Caenorhabditis elegans CELE_T24H7.2 Hypoxia up-regulated protein 1

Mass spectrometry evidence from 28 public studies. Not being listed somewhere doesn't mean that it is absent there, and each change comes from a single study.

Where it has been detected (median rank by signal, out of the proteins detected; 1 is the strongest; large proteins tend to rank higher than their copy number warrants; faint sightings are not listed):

- gonad: rank 490 of 2500 (1 study)
- whole animal: rank 750 of 4700 (4 studies, 690 to 830)
- young adult: rank 610 of 3000 (4 studies, 490 to 1100)
- intestine: rank 550 of 2100 (1 study)
- larva: rank 780 of 3300 (1 study)
- whole organism: rank 950 of 3800 (7 studies, 320 to 1400)
- whole body: rank 1300 of 4900 (6 studies, 580 to 2500)
- dauer larva: rank 1000 of 3100 (1 study)
- L4 larva: rank 940 of 1700 (1 study)
- embryo: rank 1100 of 1900 (1 study)

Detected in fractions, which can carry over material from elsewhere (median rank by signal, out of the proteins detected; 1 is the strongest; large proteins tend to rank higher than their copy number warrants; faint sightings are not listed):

- whole animal, polysomes: rank 640 of 2900 (1 study)
- whole-animal lysate, soluble fraction: rank 790 of 4000 (1 study)
- whole animal, insoluble fraction: rank 1000 of 3900 (1 study)

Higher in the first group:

- adult day 5 vs adult day 1, in single whole adult Caenorhabditis elegans worms: 1.8× (n=11)
- added Sip1 vs no added chaperone, in insoluble fraction of lysate from non-synchronized hsp-17 deletion Caenorhabditis elegans heated at 37 °C: 6× (n=4)
- tif-1A RNAi vs control RNAi at adult day 12, in whole adult Caenorhabditis elegans worms fed E. coli HT115: 1.7× (n=5)

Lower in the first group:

- adult day 10 vs adult day 5, in single whole adult Caenorhabditis elegans worms: 1.6× (n=10)
- UV-B (60 mJ/cm2, 6 h) vs mock treatment, in whole L1 larvae of Caenorhabditis elegans (wild type N2): 1.5× (n=5)
- day 6 vs day 0, wild type, in insoluble protein aggregates from Caenorhabditis elegans: 1.7× (n=3)

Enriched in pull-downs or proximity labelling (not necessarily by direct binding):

- Sip1 pull-down vs pre-immune serum control, at 37 °C, in antiserum co-immunoprecipitations from lysate of mixed-stage Caenorhabditis elegans worms: 2.6× (n=3)